== Cell-surface glycoproteins of human uveal melanoma cells captured by periodate–aminooxy-biotin labelling (1 to 275 of 2757) ==

Uveal melanoma cells were kept cold so membrane proteins could not be internalised. Sialic acids on their surface glycoproteins were oxidised with periodate and tagged with aminooxy-biotin, and the labelled proteins were captured on streptavidin beads. The cells came from an experiment in which RAB1A was either knocked down or overexpressed, alongside matching controls, and all conditions are pooled here. RAB1A is a small GTPase that controls vesicle transport from the endoplasmic reticulum to the Golgi, the route newly made membrane proteins take to the cell surface.

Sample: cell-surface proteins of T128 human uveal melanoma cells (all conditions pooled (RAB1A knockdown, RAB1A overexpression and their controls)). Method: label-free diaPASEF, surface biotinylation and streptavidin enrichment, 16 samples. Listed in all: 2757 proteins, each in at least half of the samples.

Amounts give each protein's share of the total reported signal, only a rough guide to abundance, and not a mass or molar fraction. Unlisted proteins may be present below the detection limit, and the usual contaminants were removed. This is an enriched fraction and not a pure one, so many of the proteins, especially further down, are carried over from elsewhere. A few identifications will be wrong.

1. MIF Macrophage migration inhibitory factor [P14174] [5.1%, annotated in: secreted and cytoplasm]
2. BSG Basigin [P35613] [4.5%, annotated in: melanosome and cell membrane]
3. SLC3A2 Amino acid transporter heavy chain SLC3A2 [P08195] [1.9%, annotated in: apical cell membrane and cell membrane]
4. SLC1A5 Neutral amino acid transporter B(0) [Q15758] [1.8%, annotated in: cell membrane and melanosome]
5. ATP1B3 Sodium/potassium-transporting ATPase subunit beta-3 [P54709] [1.5%, annotated in: apical cell membrane and basolateral cell membrane]
6. TFRC Transferrin receptor protein 1 [P02786] [1.4%, annotated in: cell membrane and melanosome]
7. RPS27A Ubiquitin-ribosomal protein eS31 fusion protein [P62979] [0.92%, annotated in: cytoplasm and nucleus]
8. PPIA Peptidyl-prolyl cis-trans isomerase A [P62937] [0.89%, annotated in: cytoplasm and secreted]
9. LDHB L-lactate dehydrogenase B chain [P07195] [0.88%, annotated in: cytoplasm and mitochondrion]
10. NPTN Neuroplastin [Q9Y639] [0.83%, annotated in: cell membrane and postsynaptic density]
11. TRAP1 Heat shock protein 75 kDa, mitochondrial [Q12931] [0.82%, annotated in: mitochondrion]
12. CD276 CD276 antigen [Q5ZPR3] [0.74%, annotated in: membrane]
13. ATP1B1 Sodium/potassium-transporting ATPase subunit beta-1 [P05026] [0.71%, annotated in: cell membrane and apical cell membrane]
14. GAPDH Glyceraldehyde-3-phosphate dehydrogenase [P04406] [0.7%, annotated in: cytoplasm and cytosol]
15. CD47 Leukocyte surface antigen CD47 [Q08722] [0.67%, annotated in: cell membrane]
16. PTK7 Inactive tyrosine-protein kinase 7 [Q13308] [0.65%, annotated in: membrane and cell junction]
17. ITGB1 Integrin beta-1 [P05556] [0.64%, annotated in: cell membrane and cell projection]
18. PRDX1 Peroxiredoxin-1 [Q06830] [0.63%, annotated in: cytoplasm and melanosome]
19. SLC7A5 Large neutral amino acids transporter small subunit 1 [Q01650] [0.62%, annotated in: apical cell membrane and cell membrane]
20. ALCAM CD166 antigen [Q13740] [0.61%, annotated in: cell membrane and cell projection]
21. LDHA L-lactate dehydrogenase A chain [P00338] [0.6%, annotated in: cytoplasm]
22. HSP90AA1 Heat shock protein HSP 90-alpha [P07900] [0.59%, annotated in: nucleus and cytoplasm]
23. HSP90AB1 Heat shock protein HSP 90-beta [P08238] [0.59%, annotated in: cytoplasm and melanosome]
24. CADM1 Cell adhesion molecule 1 [Q9BY67] [0.58%, annotated in: cell membrane and synapse]
25. SLC7A1 High affinity cationic amino acid transporter 1 [P30825] [0.57%, annotated in: cell membrane]
26. TUBA1C Tubulin alpha-1C chain [Q9BQE3] [0.55%, annotated in: cytoplasm and cytoskeleton]
27. SLC39A14 Metal cation symporter ZIP14 [Q15043] [0.53%, annotated in: cell membrane and apical cell membrane]
28. SLC25A5 ADP/ATP translocase 2 [P05141] [0.52%, annotated in: mitochondrion and membrane]
29. PVR Poliovirus receptor [P15151] [0.51%, annotated in: cell membrane and secreted]
30. EEF1A1/EEF1A1P5 Elongation factor 1-alpha 1 [P68104] [0.49%, annotated in: cytoplasm and nucleus]
31. PKM Pyruvate kinase PKM [P14618] [0.49%, annotated in: cytoplasm and nucleus]
32. SLC29A1 Equilibrative nucleoside transporter 1 [Q99808] [0.48%, annotated in: basolateral cell membrane and apical cell membrane]
33. NCSTN Nicastrin [Q92542] [0.45%, annotated in: membrane and cytoplasmic vesicle membrane]
34. ATP1A1 Sodium/potassium-transporting ATPase subunit alpha-1 [P05023] [0.45%, annotated in: cell membrane and basolateral cell membrane]
35. TUBB4A Tubulin beta-4A chain [P04350] [0.44%, annotated in: cytoplasm and cytoskeleton]
36. EIF4A1 Eukaryotic initiation factor 4A-I [P60842] [0.4%, annotated in: cytoplasm and perinuclear region]
37. NCAM1 Neural cell adhesion molecule 1 [P13591] [0.37%, annotated in: cell membrane and secreted]
38. TUBB Tubulin beta chain [P07437] [0.36%, annotated in: cytoplasm and cytoskeleton]
39. EEF1G Elongation factor 1-gamma [P26641] [0.32%]
40. ACTB/ACTG1 Actin, cytoplasmic 1 [P60709] [0.31%, annotated in: cytoplasm and cytoskeleton]
41. PTGFRN Prostaglandin F2 receptor negative regulator [Q9P2B2] [0.31%, annotated in: endoplasmic reticulum and Golgi]
42. RPS6 Small ribosomal subunit protein eS6 [P62753] [0.31%, annotated in: cytoplasm and nucleus]
43. RPL27A Large ribosomal subunit protein uL15 [P46776] [0.31%, annotated in: cytoplasm]
44. SLC5A6 Sodium-dependent multivitamin transporter [Q9Y289] [0.3%, annotated in: cell membrane and apical cell membrane]
45. CDH2 Cadherin-2 [P19022] [0.3%, annotated in: cell membrane and sarcolemma]
46. RPS8 Small ribosomal subunit protein eS8 [P62241] [0.29%, annotated in: cytoplasm and membrane]
47. RACK1 Small ribosomal subunit protein RACK1 [P63244] [0.29%, annotated in: cell membrane and cytoplasm]
48. SYPL1 Synaptophysin-like protein 1 [Q16563] [0.28%, annotated in: cytoplasmic vesicle membrane and melanosome]
49. EEF2 Elongation factor 2 [P13639] [0.27%, annotated in: cytoplasm and nucleus]
50. ITGA5 Integrin alpha-5 [P08648] [0.27%, annotated in: cell membrane and cell junction]
51. SLC38A1 Sodium-coupled neutral amino acid symporter 1 [Q9H2H9] [0.27%, annotated in: cell membrane]
52. PHGDH D-3-phosphoglycerate dehydrogenase [O43175] [0.26%]
53. PC Pyruvate carboxylase, mitochondrial [P11498] [0.26%, annotated in: mitochondrion]
54. TUBB4B Tubulin beta-4B chain [P68371] [0.26%, annotated in: cytoplasm and cytoskeleton]
55. RPS9 Small ribosomal subunit protein uS4 [P46781] [0.26%, annotated in: cytoplasm and nucleus]
56. TXN Thioredoxin [P10599] [0.25%, annotated in: nucleus and cytoplasm]
57. SLC2A1 Solute carrier family 2, facilitated glucose transporter member 1 [P11166] [0.25%, annotated in: cell membrane and melanosome]
58. HSP90B1 Endoplasmin [P14625] [0.23%, annotated in: endoplasmic reticulum and sarcoplasmic reticulum lumen]
59. SLC12A2 Solute carrier family 12 member 2 [P55011] [0.23%, annotated in: basolateral cell membrane]
60. SLC38A2 Sodium-coupled neutral amino acid symporter 2 [Q96QD8] [0.23%, annotated in: cell membrane]
61. RPL18 Large ribosomal subunit protein eL18 [Q07020] [0.23%, annotated in: cytoplasm and cytosol]
62. SCARB1 Scavenger receptor class B member 1 [Q8WTV0] [0.23%, annotated in: cell membrane and membrane]
63. RPL11 Large ribosomal subunit protein uL5 [P62913] [0.23%, annotated in: nucleus and nucleolus]
64. RPL6 Large ribosomal subunit protein eL6 [Q02878] [0.22%, annotated in: cytoplasm and cytosol]
65. DAG1 Dystroglycan 1 [Q14118] [0.22%, annotated in: secreted and extracellular space]
66. SLC4A2 Anion exchange protein 2 [P04920] [0.22%, annotated in: apical cell membrane and basolateral cell membrane]
67. PCCA Propionyl-CoA carboxylase alpha chain, mitochondrial [P05165] [0.22%, annotated in: mitochondrion]
68. MPZL1 Myelin protein zero-like protein 1 [O95297] [0.22%, annotated in: membrane]
69. RPS25 Small ribosomal subunit protein eS25 [P62851] [0.21%, annotated in: cytoplasm]
70. IGF1R Insulin-like growth factor 1 receptor [P08069] [0.21%, annotated in: cell membrane]
71. RPL13 Large ribosomal subunit protein eL13 [P26373] [0.21%, annotated in: cytoplasm]
72. NECTIN2 Nectin-2 [Q92692] [0.21%, annotated in: cell membrane]
73. RPS3 Small ribosomal subunit protein uS3 [P23396] [0.21%, annotated in: cytoplasm and nucleus]
74. RPS16 Small ribosomal subunit protein uS9 [P62249] [0.2%, annotated in: cytoplasm and nucleus]
75. EPHB2 Ephrin type-B receptor 2 [P29323] [0.2%, annotated in: cell membrane and cell projection]
76. MCAM Cell surface glycoprotein MUC18 [P43121] [0.2%, annotated in: membrane]
77. PCBP2 Poly(rC)-binding protein 2 [Q15366] [0.19%, annotated in: nucleus and cytoplasm]
78. RPL15 Large ribosomal subunit protein eL15 [P61313] [0.19%, annotated in: cytoplasm]
79. PCBP1 Poly(rC)-binding protein 1 [Q15365] [0.19%, annotated in: nucleus and cytoplasm]
80. EIF4A3 Eukaryotic initiation factor 4A-III [P38919] [0.19%, annotated in: nucleus and cytoplasm]
81. TMEM30A Cell cycle control protein 50A [Q9NV96] [0.19%, annotated in: membrane and cell membrane]
82. CXADR Coxsackievirus and adenovirus receptor [P78310] [0.19%, annotated in: cell membrane and basolateral cell membrane]
83. SLC39A10 Zinc transporter ZIP10 [Q9ULF5] [0.19%, annotated in: cell membrane and apical cell membrane]
84. ACACA Acetyl-CoA carboxylase 1 [Q13085] [0.19%, annotated in: cytoplasm and cytosol]
85. MTHFD1 C-1-tetrahydrofolate synthase, cytoplasmic [P11586] [0.18%, annotated in: cytoplasm]
86. CD99 CD99 antigen [P14209] [0.17%, annotated in: membrane]
87. RPL4 Large ribosomal subunit protein uL4 [P36578] [0.17%, annotated in: cytoplasm]
88. ABCC4 ATP-binding cassette sub-family C member 4 [O15439] [0.17%, annotated in: basolateral cell membrane and apical cell membrane]
89. PPP6R3 Serine/threonine-protein phosphatase 6 regulatory subunit 3 [Q5H9R7] [0.17%, annotated in: cytoplasm and nucleus]
90. ATP5F1A ATP synthase F(1) complex subunit alpha, mitochondrial [P25705] [0.17%, annotated in: mitochondrion and cell membrane]
91. PLXNB2 Plexin-B2 [O15031] [0.16%, annotated in: cell membrane]
92. CCT4 T-complex protein 1 subunit delta [P50991] [0.16%, annotated in: cytoplasm and melanosome]
93. INSR Insulin receptor [P06213] [0.16%, annotated in: cell membrane and late endosome]
94. SUSD5 Sushi domain-containing protein 5 [O60279] [0.15%, annotated in: membrane]
95. EFNB1 Ephrin-B1 [P98172] [0.15%, annotated in: cell membrane and membrane raft]
96. HLA-B HLA class I histocompatibility antigen, B alpha chain [P01889] [0.15%, annotated in: cell membrane and endoplasmic reticulum]
97. FASN Fatty acid synthase [P49327] [0.15%, annotated in: cytoplasm and melanosome]
98. HLA-A HLA class I histocompatibility antigen, A alpha chain [P04439] [0.15%, annotated in: cell membrane and endoplasmic reticulum]
99. CKB Creatine kinase B-type [P12277] [0.15%, annotated in: cytoplasm and cytosol]
100. SLC6A6 Sodium- and chloride-dependent taurine transporter [P31641] [0.15%, annotated in: cell membrane]
101. TUBA4A Tubulin alpha-4A chain [P68366] [0.15%, annotated in: cytoplasm and cytoskeleton]
102. SRSF4 Serine/arginine-rich splicing factor 4 [Q08170] [0.15%, annotated in: nucleus]
103. SRSF2 Serine/arginine-rich splicing factor 2 [Q01130] [0.15%, annotated in: nucleus and nucleoplasm]
104. RPL34 Large ribosomal subunit protein eL34 [P49207] [0.14%, annotated in: cytoplasm and cytosol]
105. SLC7A2 Cationic amino acid transporter 2 [P52569] [0.14%, annotated in: cell membrane]
106. RPS2 Small ribosomal subunit protein uS5 [P15880] [0.14%, annotated in: cytoplasm and nucleus]
107. SLC19A1 Reduced folate transporter [P41440] [0.14%, annotated in: cell membrane and apical cell membrane]
108. DSG2 Desmoglein-2 [Q14126] [0.14%, annotated in: cell membrane and cell junction]
109. VDAC2 Non-selective voltage-gated ion channel VDAC2 [P45880] [0.14%, annotated in: mitochondrion and membrane]
110. CD63 CD63 antigen [P08962] [0.14%, annotated in: cell membrane and lysosome]
111. ADGRL2 Adhesion G protein-coupled receptor L2 [O95490] [0.14%, annotated in: postsynaptic cell membrane]
112. SRSF3 Serine/arginine-rich splicing factor 3 [P84103] [0.14%, annotated in: nucleus and cytoplasm]
113. ABCC1 Multidrug resistance-associated protein 1 [P33527] [0.14%, annotated in: cell membrane and basolateral cell membrane]
114. PODXL Podocalyxin [O00592] [0.13%, annotated in: apical cell membrane and cell projection]
115. FLVCR1 Choline/ethanolamine transporter FLVCR1 [Q9Y5Y0] [0.13%, annotated in: cell membrane and mitochondrion]
116. ITGA2 Integrin alpha-2 [P17301] [0.13%, annotated in: membrane]
117. CD320 CD320 antigen [Q9NPF0] [0.13%, annotated in: cell membrane]
118. CCT3 T-complex protein 1 subunit gamma [P49368] [0.13%, annotated in: cytoplasm]
119. TCP1 T-complex protein 1 subunit alpha [P17987] [0.13%, annotated in: cytoplasm and cytosol]
120. RPL18A Large ribosomal subunit protein eL20 [Q02543] [0.13%, annotated in: cytoplasm]
121. ITGA6 Integrin alpha-6 [P23229] [0.13%, annotated in: cell membrane]
122. SLC25A4 ADP/ATP translocase 1 [P12235] [0.13%, annotated in: mitochondrion and membrane]
123. ITGAV Integrin alpha-V [P06756] [0.13%, annotated in: cell membrane and cell junction]
124. HSPD1 60 kDa heat shock protein, mitochondrial [P10809] [0.13%, annotated in: mitochondrion]
125. YWHAZ 14-3-3 protein zeta/delta [P63104] [0.13%, annotated in: cytoplasm and melanosome]
126. PLXNA1 Plexin-A1 [Q9UIW2] [0.12%, annotated in: cell membrane]
127. STEAP3 Metalloreductase STEAP3 [Q658P3] [0.12%, annotated in: endosome membrane]
128. RPL10 Large ribosomal subunit protein uL16 [P27635] [0.12%, annotated in: cytoplasm]
129. SLC25A3 Solute carrier family 25 member 3 [Q00325] [0.12%, annotated in: mitochondrion]
130. PTPRF Receptor-type tyrosine-protein phosphatase F [P10586] [0.12%, annotated in: membrane]
131. F11R Junctional adhesion molecule A [Q9Y624] [0.12%, annotated in: cell junction and tight junction]
132. SLC6A15 Sodium-dependent neutral amino acid transporter B(0)AT2 [Q9H2J7] [0.12%, annotated in: membrane]
133. HADHA Trifunctional enzyme subunit alpha, mitochondrial [P40939] [0.12%, annotated in: mitochondrion]
134. TUBB6 Tubulin beta-6 chain [Q9BUF5] [0.12%, annotated in: cytoplasm and cytoskeleton]
135. TPBG Trophoblast glycoprotein [Q13641] [0.11%, annotated in: cell membrane]
136. BCAM Basal cell adhesion molecule [P50895] [0.11%, annotated in: cell membrane]
137. SHMT2 Serine hydroxymethyltransferase, mitochondrial [P34897] [0.11%, annotated in: mitochondrion and cytoplasm]
138. CLTC Clathrin heavy chain 1 [Q00610] [0.11%, annotated in: cytoplasmic vesicle membrane and membrane]
139. NCR3LG1 Natural cytotoxicity triggering receptor 3 ligand 1 [Q68D85] [0.11%, annotated in: cell membrane]
140. SLC7A6 Y+L amino acid transporter 2 [Q92536] [0.11%, annotated in: cell membrane]
141. UBE2D3 Ubiquitin-conjugating enzyme E2 D3 [P61077] [0.11%, annotated in: cell membrane and endosome membrane]
142. ADAM10 Disintegrin and metalloproteinase domain-containing protein 10 [O14672] [0.11%, annotated in: cell membrane and Golgi]
143. HLA-C HLA class I histocompatibility antigen, C alpha chain [P10321] [0.11%, annotated in: cell membrane and endoplasmic reticulum]
144. PGK1 Phosphoglycerate kinase 1 [P00558] [0.1%, annotated in: cytoplasm and cytosol]
145. CCT8 T-complex protein 1 subunit theta [P50990] [0.1%, annotated in: cytoplasm and cytoskeleton]
146. CFL1 Cofilin-1 [P23528] [0.1%, annotated in: nucleus and cytoplasm]
147. RPS27 Small ribosomal subunit protein eS27 [P42677] [0.1%, annotated in: cytoplasm and nucleus]
148. PRNP Major prion protein [P04156] [0.1%, annotated in: cell membrane and Golgi]
149. MT-CO2 Cytochrome c oxidase subunit 2 [P00403] [0.1%, annotated in: mitochondrion]
150. CD46 Membrane cofactor protein [P15529] [0.1%, annotated in: cytoplasmic vesicle and secretory vesicle]
151. FZD7 Frizzled-7 [O75084] [0.1%, annotated in: cell membrane and endosome membrane]
152. RPS5 Small ribosomal subunit protein uS7 [P46782] [0.1%, annotated in: cytoplasm and nucleus]
153. CD151 CD151 antigen [P48509] [0.1%, annotated in: cell membrane]
154. RPL7 Large ribosomal subunit protein uL30 [P18124] [0.1%, annotated in: cytoplasm]
155. KPNB1 Importin subunit beta-1 [Q14974] [0.098%, annotated in: cytoplasm and nucleus]
156. CSE1L Exportin-2 [P55060] [0.098%, annotated in: cytoplasm and nucleus]
157. RPL14 Large ribosomal subunit protein eL14 [P50914] [0.097%, annotated in: cytoplasm]
158. RAN GTP-binding nuclear protein Ran [P62826] [0.097%, annotated in: nucleus and cytoplasm]
159. CSTB Cystatin-B [P04080] [0.097%, annotated in: cytoplasm and nucleus]
160. FGFR2 Fibroblast growth factor receptor 2 [P21802] [0.096%, annotated in: cell membrane and Golgi]
161. RPS15A Small ribosomal subunit protein uS8 [P62244] [0.095%, annotated in: cytoplasm and nucleus]
162. ENPP1 Ectonucleotide pyrophosphatase/phosphodiesterase family member 1 [P22413] [0.094%, annotated in: cell membrane and basolateral cell membrane]
163. SLC20A1 Sodium-dependent phosphate transporter 1 [Q8WUM9] [0.094%, annotated in: cell membrane]
164. PLS3 Plastin-3 [P13797] [0.094%, annotated in: cytoplasm]
165. SDK2 Protein sidekick-2 [Q58EX2] [0.093%, annotated in: cell membrane and synapse]
166. SDC1 Syndecan-1 [P18827] [0.092%, annotated in: membrane and secreted]
167. RPS11 Small ribosomal subunit protein uS17 [P62280] [0.092%, annotated in: cytoplasm and nucleus]
168. ITGA1 Integrin alpha-1 [P56199] [0.091%, annotated in: membrane]
169. RPS20 Small ribosomal subunit protein uS10 [P60866] [0.091%, annotated in: cytoplasm]
170. CD55 Complement decay-accelerating factor [P08174] [0.091%, annotated in: cell membrane and secreted]
171. PRDX6 Peroxiredoxin-6 [P30041] [0.09%, annotated in: cytoplasm and lysosome]
172. BTN2A1 Butyrophilin subfamily 2 member A1 [Q7KYR7] [0.09%, annotated in: membrane]
173. RPS4X Small ribosomal subunit protein eS4, X isoform [P62701] [0.089%, annotated in: cytoplasm and nucleus]
174. SLC6A8 Sodium- and chloride-dependent creatine transporter 1 [P48029] [0.088%, annotated in: cell membrane and apical cell membrane]
175. RPL30 Large ribosomal subunit protein eL30 [P62888] [0.087%, annotated in: cytoplasm]
176. RPLP0 Large ribosomal subunit protein uL10 [P05388] [0.084%, annotated in: nucleus and cytoplasm]
177. RPL9 Large ribosomal subunit protein uL6 [P32969] [0.084%, annotated in: cytoplasm]
178. IPO5 Importin-5 [O00410] [0.084%, annotated in: cytoplasm and nucleus]
179. NRCAM Neuronal cell adhesion molecule [Q92823] [0.084%, annotated in: cell membrane and cell projection]
180. RPL29 Large ribosomal subunit protein eL29 [P47914] [0.083%, annotated in: cytoplasm]
181. LUC7L2 Putative RNA-binding protein Luc7-like 2 [Q9Y383] [0.083%, annotated in: nucleus and nucleoplasm]
182. ADAM17 Disintegrin and metalloproteinase domain-containing protein 17 [P78536] [0.082%, annotated in: cell membrane]
183. DARS1 Aspartate--tRNA ligase, cytoplasmic [P14868] [0.082%, annotated in: cytoplasm and cytosol]
184. CADM4 Cell adhesion molecule 4 [Q8NFZ8] [0.082%, annotated in: membrane]
185. RPS3A Small ribosomal subunit protein eS1 [P61247] [0.082%, annotated in: cytoplasm and nucleus]
186. IGSF8 Immunoglobulin superfamily member 8 [Q969P0] [0.081%, annotated in: cell membrane]
187. AIMP2 Aminoacyl tRNA synthase complex-interacting multifunctional protein 2 [Q13155] [0.081%, annotated in: cytoplasm and cytosol]
188. HSPA8 Heat shock cognate 71 kDa protein [P11142] [0.08%, annotated in: cytoplasm and melanosome]
189. NOTCH2 Neurogenic locus notch homolog protein 2 [Q04721] [0.08%, annotated in: cell membrane and nucleus]
190. IGF2R Cation-independent mannose-6-phosphate receptor [P11717] [0.079%, annotated in: Golgi and endosome membrane]
191. PRKDC DNA-dependent protein kinase catalytic subunit [P78527] [0.079%, annotated in: nucleus and nucleolus]
192. DCBLD2 Discoidin, CUB and LCCL domain-containing protein 2 [Q96PD2] [0.079%, annotated in: membrane]
193. CAND1 Cullin-associated NEDD8-dissociated protein 1 [Q86VP6] [0.079%, annotated in: cytoplasm and nucleus]
194. SLC9A1 Sodium/hydrogen exchanger 1 [P19634] [0.078%, annotated in: cell membrane and basolateral cell membrane]
195. TRIM28 Transcription intermediary factor 1-beta [Q13263] [0.078%, annotated in: nucleus]
196. RPL23 Large ribosomal subunit protein uL14 [P62829] [0.078%, annotated in: cytoplasm]
197. TUFM Elongation factor Tu, mitochondrial [P49411] [0.078%, annotated in: mitochondrion]
198. PTPRA Receptor-type tyrosine-protein phosphatase alpha [P18433] [0.077%, annotated in: cell membrane and cell junction]
199. LBR Delta(14)-sterol reductase LBR [Q14739] [0.076%, annotated in: nucleus and endoplasmic reticulum]
200. PYGL Glycogen phosphorylase, liver form [P06737] [0.076%, annotated in: cytoplasm and cytosol]
201. SLC39A6 Zinc transporter ZIP6 [Q13433] [0.076%, annotated in: cell membrane and cell projection]
202. RAB1A Ras-related protein Rab-1A [P62820] [0.076%, annotated in: Golgi and endoplasmic reticulum]
203. DHX30 ATP-dependent RNA helicase DHX30 [Q7L2E3] [0.076%, annotated in: cytoplasm and mitochondrion]
204. IARS1 Isoleucine--tRNA ligase, cytoplasmic [P41252] [0.076%, annotated in: cytoplasm and cytosol]
205. HNRNPU Heterogeneous nuclear ribonucleoprotein U [Q00839] [0.075%, annotated in: nucleus and chromosome]
206. CAD Multifunctional protein CAD [P27708] [0.075%, annotated in: cytoplasm and nucleus]
207. PRMT1 Protein arginine N-methyltransferase 1 [Q99873] [0.075%, annotated in: nucleus and nucleoplasm]
208. RPL3 Large ribosomal subunit protein uL3 [P39023] [0.074%, annotated in: nucleus and nucleolus]
209. RPL21 Large ribosomal subunit protein eL21 [P46778] [0.074%, annotated in: cytoplasm and cytosol]
210. CDK1 Cyclin-dependent kinase 1 [P06493] [0.074%, annotated in: nucleus and cytoplasm]
211. PARP1 Poly [ADP-ribose] polymerase 1 [P09874] [0.074%, annotated in: chromosome and nucleus]
212. RPS14 Small ribosomal subunit protein uS11 [P62263] [0.073%, annotated in: cytoplasm and nucleus]
213. GMPS GMP synthase [glutamine-hydrolyzing] [P49915] [0.073%, annotated in: cytoplasm and cytosol]
214. PFN2 Profilin-2 [P35080] [0.073%, annotated in: cytoplasm and cytoskeleton]
215. SLC30A1 Proton-coupled zinc antiporter SLC30A1 [Q9Y6M5] [0.072%, annotated in: cell membrane and basolateral cell membrane]
216. DDX5 Probable ATP-dependent RNA helicase DDX5 [P17844] [0.071%, annotated in: nucleus and nucleolus]
217. EPRS1 Bifunctional glutamate/proline--tRNA ligase [P07814] [0.071%, annotated in: cytoplasm and cytosol]
218. GANAB Neutral alpha-glucosidase AB [Q14697] [0.071%, annotated in: endoplasmic reticulum and Golgi]
219. RPL24 Large ribosomal subunit protein eL24 [P83731] [0.071%, annotated in: cytoplasm]
220. VCAN Versican core protein [P13611] [0.071%, annotated in: secreted and extracellular space]
221. CCT6A T-complex protein 1 subunit zeta [P40227] [0.07%, annotated in: cytoplasm]
222. SNW1 SNW domain-containing protein 1 [Q13573] [0.069%, annotated in: nucleus]
223. RPS23 Small ribosomal subunit protein uS12 [P62266] [0.069%, annotated in: cytoplasm and cytosol]
224. COPA Coatomer subunit alpha [P53621] [0.069%, annotated in: cytoplasm and Golgi]
225. CCT5 T-complex protein 1 subunit epsilon [P48643] [0.068%, annotated in: cytoplasm and cytoskeleton]
226. EGFR Epidermal growth factor receptor [P00533] [0.068%, annotated in: cell membrane and endoplasmic reticulum]
227. KIRREL1 Kin of IRRE-like protein 1 [Q96J84] [0.068%, annotated in: cell membrane]
228. GIGYF2 GRB10-interacting GYF protein 2 [Q6Y7W6] [0.067%]
229. DDX46 Probable ATP-dependent RNA helicase DDX46 [Q7L014] [0.067%, annotated in: nucleus and cajal body]
230. EIF3CL/EIF3C Eukaryotic translation initiation factor 3 subunit C-like protein [B5ME19] [0.066%, annotated in: cytoplasm]
231. CSPG4 Chondroitin sulfate proteoglycan 4 [Q6UVK1] [0.066%, annotated in: cell membrane and apical cell membrane]
232. PTPRG Receptor-type tyrosine-protein phosphatase gamma [P23470] [0.066%, annotated in: membrane]
233. IGSF3 Immunoglobulin superfamily member 3 [O75054] [0.066%, annotated in: membrane]
234. SLC26A2 Sulfate transporter [P50443] [0.065%, annotated in: cell membrane and apical cell membrane]
235. GPI Glucose-6-phosphate isomerase [P06744] [0.065%, annotated in: cytoplasm and secreted]
236. RPS28 Small ribosomal subunit protein eS28 [P62857] [0.065%, annotated in: cytoplasm and cytosol]
237. FLRT3 Leucine-rich repeat transmembrane protein FLRT3 [Q9NZU0] [0.065%, annotated in: cell membrane and presynaptic cell membrane]
238. SRSF11 Serine/arginine-rich splicing factor 11 [Q05519] [0.064%, annotated in: nucleus]
239. RPL19 Large ribosomal subunit protein eL19 [P84098] [0.064%, annotated in: cytoplasm]
240. NAA15 N-alpha-acetyltransferase 15, NatA auxiliary subunit [Q9BXJ9] [0.064%, annotated in: cytoplasm and nucleus]
241. AHCY Adenosylhomocysteinase [P23526] [0.064%, annotated in: cytoplasm and melanosome]
242. EPHA4 Ephrin type-A receptor 4 [P54764] [0.064%, annotated in: cell membrane and cell projection]
243. CPNE1 Copine-1 [Q99829] [0.063%, annotated in: nucleus and cytoplasm]
244. LAMP2 Lysosome-associated membrane glycoprotein 2 [P13473] [0.063%, annotated in: lysosome and endosome membrane]
245. PROCR Endothelial protein C receptor [Q9UNN8] [0.063%, annotated in: membrane]
246. TARS1 Threonine--tRNA ligase 1, cytoplasmic [P26639] [0.063%, annotated in: cytoplasm]
247. SLC12A7 Solute carrier family 12 member 7 [Q9Y666] [0.062%, annotated in: cell membrane]
248. PCNA Proliferating cell nuclear antigen [P12004] [0.062%, annotated in: nucleus]
249. YWHAQ 14-3-3 protein theta [P27348] [0.062%, annotated in: cytoplasm]
250. HDAC1 Histone deacetylase 1 [Q13547] [0.062%, annotated in: nucleus]
251. SLC44A2 Choline transporter-like protein 2 [Q8IWA5] [0.062%, annotated in: cell membrane and mitochondrion]
252. MAT2A S-adenosylmethionine synthase isoform type-2 [P31153] [0.062%]
253. SFXN1 Sideroflexin-1 [Q9H9B4] [0.062%, annotated in: mitochondrion]
254. HNRNPH1 Heterogeneous nuclear ribonucleoprotein H [P31943] [0.061%, annotated in: nucleus and nucleoplasm]
255. RPL17 Large ribosomal subunit protein uL22 [P18621] [0.061%, annotated in: cytoplasm]
256. LRRC4B Leucine-rich repeat-containing protein 4B [Q9NT99] [0.061%, annotated in: membrane and presynaptic cell membrane]
257. ATIC Bifunctional purine biosynthesis protein ATIC [P31939] [0.061%, annotated in: cytoplasm and cytosol]
258. GSR Glutathione reductase, mitochondrial [P00390] [0.061%, annotated in: mitochondrion and cytoplasm]
259. SLC4A7 Sodium bicarbonate cotransporter 3 [Q9Y6M7] [0.06%, annotated in: basolateral cell membrane and apical cell membrane]
260. JAM3 Junctional adhesion molecule C [Q9BX67] [0.06%, annotated in: cell membrane and cell junction]
261. GART Trifunctional purine biosynthetic protein adenosine-3 [P22102] [0.06%]
262. APMAP Adipocyte plasma membrane-associated protein [Q9HDC9] [0.06%, annotated in: membrane]
263. RCC2 Protein RCC2 [Q9P258] [0.059%, annotated in: nucleus and nucleolus]
264. H2AC11/H2AC7/H2AC20/… Histone H2A type 1 [P0C0S8] [0.059%, annotated in: nucleus and chromosome]
265. ADSS2 Adenylosuccinate synthetase isozyme 2 [P30520] [0.059%, annotated in: cytoplasm and mitochondrion]
266. CNNM3 Metal transporter CNNM3 [Q8NE01] [0.059%, annotated in: cell membrane]
267. CD58 Lymphocyte function-associated antigen 3 [P19256] [0.059%, annotated in: cell membrane]
268. XPO1 Exportin-1 [O14980] [0.058%, annotated in: cytoplasm and nucleus]
269. ROR1 Inactive tyrosine-protein kinase transmembrane receptor ROR1 [Q01973] [0.058%, annotated in: membrane and cell projection]
270. SRSF1 Serine/arginine-rich splicing factor 1 [Q07955] [0.058%, annotated in: cytoplasm and nucleus]
271. ACAT1 Acetyl-CoA acetyltransferase, mitochondrial [P24752] [0.058%, annotated in: mitochondrion]
272. RPL7A Large ribosomal subunit protein eL8 [P62424] [0.058%, annotated in: cytoplasm]
273. RPL22 Large ribosomal subunit protein eL22 [P35268] [0.057%, annotated in: cytoplasm]
274. EFNB2 Ephrin-B2 [P52799] [0.057%, annotated in: cell membrane and cell junction]
275. RPS12 Small ribosomal subunit protein eS12 [P25398] [0.057%, annotated in: cytoplasm and nucleus]

Many of the most abundant proteins are classic glycosylated plasma-membrane proteins, including basigin, the SLC3A2 transporter heavy chain with its partner SLC7A5, the SLC1A5 amino acid transporter, transferrin receptor, Na/K-ATPase subunits, CD276, CD47, integrin beta-1 and ALCAM. Abundant intracellular proteins such as MIF, GAPDH, HSP90, elongation factors and ribosomal proteins also rank high. These probably reflect non-specific carryover in the streptavidin pull-down rather than true surface location. Values are each protein's share of total signal intensity, not absolute amounts. The replicates are repeated cultures of a single cell line, not samples from different patients.